== ELF1B – Translation elongation factor EF1B beta/delta subunit guanine nucleotide exchange domain-containing protein in Glycine max [C6T034] ==

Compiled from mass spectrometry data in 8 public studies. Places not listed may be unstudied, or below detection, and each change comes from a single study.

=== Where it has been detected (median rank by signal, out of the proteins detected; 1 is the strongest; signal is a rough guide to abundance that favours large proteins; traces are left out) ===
- root	rank 110 of 5500 (1 study)
- radicle	rank 130 of 3100 (1 study)
- seed	rank 310 of 3500 (1 study)
- alternative protein food	rank 860 of 4300 (1 study)
- leaf	rank 800 of 1900 (3 studies, 230 to 860)

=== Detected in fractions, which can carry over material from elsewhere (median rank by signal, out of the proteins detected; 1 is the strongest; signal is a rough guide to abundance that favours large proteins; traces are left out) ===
- seed, protein isolate	rank 65 of 220 (1 study)

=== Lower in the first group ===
- low phosphate vs high phosphate [first trifoliate leaves of soybean (Williams 82) seedlings grown hydroponically]: 2.1× (n=3)